## Mcrs1 (Microspherule protein 1) in Rattus norvegicus

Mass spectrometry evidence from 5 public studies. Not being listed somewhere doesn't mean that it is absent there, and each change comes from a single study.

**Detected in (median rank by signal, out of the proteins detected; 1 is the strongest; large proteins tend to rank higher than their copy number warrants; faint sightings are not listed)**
• heart primordium	#4100 of 7200 (1 study)
• INS-1E cells	#5200 of 10000 (1 study)
• primitive heart tube	#4700 of 7100 (1 study)

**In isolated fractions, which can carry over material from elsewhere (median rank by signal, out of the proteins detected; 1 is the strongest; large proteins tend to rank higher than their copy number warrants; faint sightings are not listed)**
• INS-1E cells, nucleus	#2800 of 9300 (1 study)

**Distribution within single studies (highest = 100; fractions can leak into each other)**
• fractions of INS-1E cells: nucleus 100, membranes 69, whole 33, cytoplasm 12

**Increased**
• 3 days of differentiation vs undifferentiated myoblasts [membrane-enriched fraction of rat L6 myoblast cell line differentiated into myotubes]: 1.5-fold (n=3)
• 7-day myotubes vs undifferentiated myoblasts [membrane-enriched fraction of rat L6 myoblast cell line differentiated into myotubes]: 1.6-fold (n=3)

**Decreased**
• thapsigargin 200 nM (24 h) vs untreated [rat INS-1E insulinoma cells]: 1.5-fold (n=2)

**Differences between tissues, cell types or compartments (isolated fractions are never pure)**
• cytoplasm vs total lysate [Rattus norvegicus INS-1E cells]: 4.1-fold lower (n=3)
• membrane fraction vs total lysate [Rattus norvegicus INS-1E cells]: 1.7-fold higher (n=3)
• nucleus vs total lysate [Rattus norvegicus INS-1E cells]: 2.8-fold higher (n=3)

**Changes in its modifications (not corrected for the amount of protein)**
• S20 phosphorylation (G3V9E0): hyperosmotic stress vs untreated [differentiated rat L6 myotubes]: 2.1-fold lower (n=3)
• S22 phosphorylation (G3V9E0): hyperosmotic stress vs untreated [differentiated rat L6 myotubes]: 2.1-fold lower (n=3)